**Protein content of brown adipose tissue from cold-exposed wild-type mice (rows 1–203 of 7927)**

Brown adipose tissue was collected from wild-type mice kept at 8°C for five days, serving as controls in a study of adipose-tissue-specific myoglobin knockout. Brown adipocytes burn fatty acids to produce heat, using uncoupling protein 1 (UCP1) to dissipate the mitochondrial proton gradient. Cold exposure strongly activates this thermogenic program.

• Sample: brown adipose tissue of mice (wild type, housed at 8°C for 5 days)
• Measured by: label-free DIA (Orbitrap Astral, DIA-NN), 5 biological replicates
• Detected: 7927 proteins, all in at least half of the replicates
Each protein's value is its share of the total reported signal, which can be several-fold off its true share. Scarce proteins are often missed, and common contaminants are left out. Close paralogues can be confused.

gene name	description	abundance (%)
Fabp4	Fatty acid-binding protein, adipocyte	4.1
Acadl	Long-chain specific acyl-CoA dehydrogenase, mitochondrial	2.5
Cycs	Cytochrome c, somatic	2.3
Aco2	Aconitate hydratase, mitochondrial	2
Acaa2	3-ketoacyl-CoA thiolase, mitochondrial	1.9
Mdh2	Malate dehydrogenase, mitochondrial	1.9
Ucp1	Mitochondrial brown fat uncoupling protein 1	1.5
Hba	Hemoglobin subunit alpha	1.4
Hbb-b1	Hemoglobin subunit beta-1	1.3
Gpd1	Glycerol-3-phosphate dehydrogenase [NAD(+)], cytoplasmic	1.2
Etfa	Electron transfer flavoprotein subunit alpha, mitochondrial	1.2
H2ax	Histone H2AX	1.1
Hadhb	Trifunctional enzyme subunit beta, mitochondrial	1
Cs	Citrate synthase, mitochondrial	1
Decr1	2,4-dienoyl-CoA reductase [(3E)-enoyl-CoA-producing], mitochondrial	0.95
H2bc18	Histone H2B type 2-B	0.95
Hadha	Trifunctional enzyme subunit alpha, mitochondrial	0.84
Gapdh	Glyceraldehyde-3-phosphate dehydrogenase	0.82
Acadvl	Very long-chain specific acyl-CoA dehydrogenase, mitochondrial	0.8
Etfb	Electron transfer flavoprotein subunit beta	0.78
H4c1	Histone H4	0.72
Actb	Actin, cytoplasmic 1	0.72
Slc25a5	ADP/ATP translocase 2	0.71
Eno1	Alpha-enolase	0.7
Uqcrc2	Cytochrome b-c1 complex subunit 2, mitochondrial	0.65
Actbl2	Beta-actin-like protein 2	0.65
Acsl1	Long-chain-fatty-acid--CoA ligase 1	0.63
Suclg1	Succinate--CoA ligase [ADP/GDP-forming] subunit alpha, mitochondrial	0.6
Eef1a1	Elongation factor 1-alpha 1	0.59
Hadh	Hydroxyacyl-coenzyme A dehydrogenase, mitochondrial	0.58
Aldoa	Fructose-bisphosphate aldolase A	0.58
Hspd1	60 kDa heat shock protein, mitochondrial	0.57
Acadm	Medium-chain specific acyl-CoA dehydrogenase, mitochondrial	0.56
H3c1/H3c2	Histone H3.1	0.54
Idh3a	Isocitrate dehydrogenase [NAD] subunit alpha, mitochondrial	0.51
Dlst	Dihydrolipoyllysine-residue succinyltransferase component of 2-oxoglutarate dehydrogenase complex, mitochondrial	0.49
Sucla2	Succinate--CoA ligase [ADP-forming] subunit beta, mitochondrial	0.48
Tkt	Transketolase	0.48
Gpd2	Glycerol-3-phosphate dehydrogenase, mitochondrial	0.48
Ogdh	2-oxoglutarate dehydrogenase complex component E1	0.47
Pkm	Pyruvate kinase PKM	0.47
Mtco2	Cytochrome c oxidase subunit 2	0.46
Pgk1	Phosphoglycerate kinase 1	0.45
Fabp3	Fatty acid-binding protein, heart	0.45
Cox6c	Cytochrome c oxidase subunit 6C	0.43
Mdh1	Malate dehydrogenase, cytoplasmic	0.43
Ca3	Carbonic anhydrase 3	0.42
Eci1	Enoyl-CoA delta isomerase 1, mitochondrial	0.41
Pdha1	Pyruvate dehydrogenase E1 component subunit alpha, somatic form, mitochondrial	0.4
Uqcrq	Cytochrome b-c1 complex subunit 8	0.4
Ech1	Delta(3,5)-Delta(2,4)-dienoyl-CoA isomerase, mitochondrial	0.39
Ndufa4	Cytochrome c oxidase subunit NDUFA4	0.39
Dld	Dihydrolipoyl dehydrogenase, mitochondrial	0.38
Pdhb	Pyruvate dehydrogenase E1 component subunit beta, mitochondrial	0.37
Echs1	Enoyl-CoA hydratase, mitochondrial	0.37
Ldha	L-lactate dehydrogenase A chain	0.36
Dlat	Dihydrolipoyllysine-residue acetyltransferase component of pyruvate dehydrogenase complex, mitochondrial	0.35
Idh3g	Isocitrate dehydrogenase [NAD] subunit gamma 1, mitochondrial	0.35
Cpt2	Carnitine O-palmitoyltransferase 2, mitochondrial	0.34
Hspa9	Stress-70 protein, mitochondrial	0.34
Uqcrc1	Cytochrome b-c1 complex subunit 1, mitochondrial	0.34
Cox7a1	Cytochrome c oxidase subunit 7A1, mitochondrial	0.34
Sdha	Succinate dehydrogenase [ubiquinone] flavoprotein subunit, mitochondrial	0.33
Cd36	Platelet glycoprotein 4	0.31
Ces1d	Carboxylesterase 1D	0.3
Fh	Fumarate hydratase, mitochondrial	0.3
Acat1	Acetyl-CoA acetyltransferase, mitochondrial	0.3
Cyc1	Cytochrome c1, heme protein, mitochondrial	0.29
Pgam1	Phosphoglycerate mutase 1	0.29
Idh2	Isocitrate dehydrogenase [NADP], mitochondrial	0.28
Cav1	Caveolin-1	0.28
Ywhae	14-3-3 protein epsilon	0.27
Slc25a20	Mitochondrial carnitine/acylcarnitine carrier protein	0.27
Ywhag	14-3-3 protein gamma	0.26
Dbi	Acyl-CoA-binding protein	0.26
Cox4i1	Cytochrome c oxidase subunit 4 isoform 1, mitochondrial	0.26
Cavin1	Caveolae-associated protein 1	0.25
Anxa5	Annexin A5	0.25
Acads	Short-chain specific acyl-CoA dehydrogenase, mitochondrial	0.25
Vim	Vimentin	0.23
Etfdh	Electron transfer flavoprotein-ubiquinone oxidoreductase, mitochondrial	0.23
Serpina1d	Alpha-1-antitrypsin 1-4	0.23
Ehd2	EH domain-containing protein 2	0.22
Pc	Pyruvate carboxylase, mitochondrial	0.22
Gmpr	GMP reductase 1	0.21
Uqcrfs1	Cytochrome b-c1 complex subunit Rieske, mitochondrial	0.21
Plin1	Perilipin-1	0.21
Atp5f1a	ATP synthase F(1) complex subunit alpha, mitochondrial	0.2
Cpt1b	Carnitine O-palmitoyltransferase 1, muscle isoform	0.2
Gatd3	Glutamine amidotransferase-like class 1 domain-containing protein 3, mitochondrial	0.2
Serpina3k	Serine protease inhibitor A3K	0.2
Tpi1	Triosephosphate isomerase	0.19
Hspa8	Heat shock cognate 71 kDa protein	0.19
Sdhb	Succinate dehydrogenase [ubiquinone] iron-sulfur subunit, mitochondrial	0.19
Nme1	Nucleoside diphosphate kinase A	0.19
Letmd1	LETM1 domain-containing protein 1	0.19
Ndufb4	NADH dehydrogenase [ubiquinone] 1 beta subcomplex subunit 4	0.19
Tf	Serotransferrin	0.19
Mpc1	Mitochondrial pyruvate carrier 1	0.18
Uqcr10	Cytochrome b-c1 complex subunit 9	0.18
Fasn	Fatty acid synthase	0.18
Dhrs4	Dehydrogenase/reductase SDR family member 4	0.18
Tuba8	Tubulin alpha-8 chain	0.18
Hsp90aa1	Heat shock protein HSP 90-alpha	0.17
Atp5f1b	ATP synthase F(1) complex catalytic subunit beta, mitochondrial	0.17
H1-2	Histone H1.2	0.17
Ndufs4	NADH dehydrogenase [ubiquinone] iron-sulfur protein 4, mitochondrial	0.16
Sod2	Superoxide dismutase [Mn], mitochondrial	0.16
Ndufa13	NADH dehydrogenase [ubiquinone] 1 alpha subcomplex subunit 13	0.16
Aldh6a1	Methylmalonate-semialdehyde/malonate-semialdehyde dehydrogenase [acylating], mitochondrial	0.16
Taldo1	Transaldolase	0.16
Crat	Carnitine O-acetyltransferase	0.15
Uqcrb	Cytochrome b-c1 complex subunit 7	0.15
Acot2	Acyl-coenzyme A thioesterase 2, mitochondrial	0.15
Phb2	Prohibitin-2	0.15
Prdx3	Thioredoxin-dependent peroxide reductase, mitochondrial	0.15
Prdx1	Peroxiredoxin-1	0.15
Ldhb	L-lactate dehydrogenase B chain	0.15
Ndufa8	NADH dehydrogenase [ubiquinone] 1 alpha subcomplex subunit 8	0.15
Mpc2	Mitochondrial pyruvate carrier 2	0.14
Pccb	Propionyl-CoA carboxylase beta chain, mitochondrial	0.14
Ndufs3	NADH dehydrogenase [ubiquinone] iron-sulfur protein 3, mitochondrial	0.14
Pcca	Propionyl-CoA carboxylase alpha chain, mitochondrial	0.14
Cox6b1	Cytochrome c oxidase subunit 6B1	0.14
Ndufs1	NADH-ubiquinone oxidoreductase 75 kDa subunit, mitochondrial	0.14
Ndufs2	NADH dehydrogenase [ubiquinone] iron-sulfur protein 2, mitochondrial	0.14
Ppia	Peptidyl-prolyl cis-trans isomerase A	0.14
Ckb	Creatine kinase B-type	0.13
Tuba1c	Tubulin alpha-1C chain	0.13
Eno3	Beta-enolase	0.13
Hsp90ab1	Heat shock protein HSP 90-beta	0.13
Lonp1	Lon protease homolog, mitochondrial	0.13
Tufm	Elongation factor Tu, mitochondrial	0.13
Aldh2	Aldehyde dehydrogenase, mitochondrial	0.13
Slc25a3	Solute carrier family 25 member 3	0.13
Hspa5	Endoplasmic reticulum chaperone BiP	0.13
Atp1a2	Sodium/potassium-transporting ATPase subunit alpha-2	0.13
Hpx	Hemopexin	0.12
Slc25a4	ADP/ATP translocase 1	0.12
Sdhc	Succinate dehydrogenase cytochrome b560 subunit, mitochondrial	0.12
Ndufs7	NADH dehydrogenase [ubiquinone] iron-sulfur protein 7, mitochondrial	0.12
Hibch	3-hydroxyisobutyryl-CoA hydrolase, mitochondrial	0.12
Tubb6	Tubulin beta-6 chain	0.12
Anxa6	Annexin A6	0.12
Cat	Catalase	0.12
Glul	Glutamine synthetase	0.12
Spr	Sepiapterin reductase	0.11
Aoc3	Amine oxidase [copper-containing] 3	0.11
Anxa2	Annexin A2	0.11
H1-5	Histone H1.5	0.11
Immt	MICOS complex subunit Mic60	0.11
Ndufa6	NADH dehydrogenase [ubiquinone] 1 alpha subcomplex subunit 6	0.11
Mecr	Enoyl-[acyl-carrier-protein] reductase, mitochondrial	0.11
Prdx6	Peroxiredoxin-6	0.11
Mgll	Monoglyceride lipase	0.11
Ndufv1	NADH dehydrogenase [ubiquinone] flavoprotein 1, mitochondrial	0.1
Tbrg4	FAST kinase domain-containing protein 4	0.1
Gpi	Glucose-6-phosphate isomerase	0.1
Chchd3	MICOS complex subunit Mic19	0.1
Cavin2	Caveolae-associated protein 2	0.1
Ndufb10	NADH dehydrogenase [ubiquinone] 1 beta subcomplex subunit 10	0.1
Phb1	Prohibitin 1	0.1
Ephx2	Bifunctional epoxide hydrolase 2	0.1
Acsl6	Long-chain-fatty-acid--CoA ligase 6	0.1
Vdac2	Non-selective voltage-gated ion channel VDAC2	0.1
Ndufa2	NADH dehydrogenase [ubiquinone] 1 alpha subcomplex subunit 2	0.099
Bsg	Basigin	0.094
Rtn3	Reticulon-3	0.093
Cox5b	Cytochrome c oxidase subunit 5B, mitochondrial	0.092
Eef2	Elongation factor 2	0.091
Ak2	Adenylate kinase 2, mitochondrial	0.091
Aldob	Fructose-bisphosphate aldolase B	0.09
Ndufa12	NADH dehydrogenase [ubiquinone] 1 alpha subcomplex subunit 12	0.09
Nme2	Nucleoside diphosphate kinase B	0.089
Serpina1a	Alpha-1-antitrypsin 1-1	0.089
Eif3a	Eukaryotic translation initiation factor 3 subunit A	0.087
Glud1	Glutamate dehydrogenase 1, mitochondrial	0.087
Slc25a1	Tricarboxylate transport protein, mitochondrial	0.087
Msn	Moesin	0.086
Aldoc	Fructose-bisphosphate aldolase C	0.086
Idh1	Isocitrate dehydrogenase [NADP] cytoplasmic	0.085
Cox7b	Cytochrome c oxidase subunit 7B, mitochondrial	0.084
Ldhd	Probable D-lactate dehydrogenase, mitochondrial	0.084
Ndufa10	NADH dehydrogenase [ubiquinone] 1 alpha subcomplex subunit 10, mitochondrial	0.083
Letm1	Mitochondrial proton/calcium exchanger protein	0.082
Vdac1	Non-selective voltage-gated ion channel VDAC1	0.082
Aifm1	Apoptosis-inducing factor 1, mitochondrial	0.082
Clybl	Citramalyl-CoA lyase, mitochondrial	0.081
Dbt	Lipoamide acyltransferase component of branched-chain alpha-keto acid dehydrogenase complex, mitochondrial	0.08
Ndufb11	NADH dehydrogenase [ubiquinone] 1 beta subcomplex subunit 11, mitochondrial	0.079
Rab1a	Ras-related protein Rab-1A	0.079
Ndufa9	NADH dehydrogenase [ubiquinone] 1 alpha subcomplex subunit 9, mitochondrial	0.078
Sdhd	Succinate dehydrogenase [ubiquinone] cytochrome b small subunit, mitochondrial	0.077
Prdx5	Peroxiredoxin-5, mitochondrial	0.076
Pfn1	Profilin-1	0.075
Gk	Glycerol kinase	0.075
Ndufa11	NADH dehydrogenase [ubiquinone] 1 alpha subcomplex subunit 11	0.074
H1-0	Histone H1.0	0.074
Tuba4a	Tubulin alpha-4A chain	0.074
Mtch2	Mitochondrial carrier homolog 2	0.074
Serpina1e	Alpha-1-antitrypsin 1-5	0.073
mt-Co3	Cytochrome c oxidase subunit 3	0.073
Akr1b1	Aldo-keto reductase family 1 member B1	0.073

Mitochondrial enzymes of beta-oxidation (ACADL, ACAA2, HADHA/HADHB, ACADVL), the citric acid cycle and electron transport dominate, alongside UCP1 and the adipocyte fatty-acid carrier FABP4. The glycerol phosphate shuttle enzymes GPD1 and GPD2 are also prominent, as is typical of thermogenic fat. Albumin and haemoglobin come from blood in this well-vascularised tissue.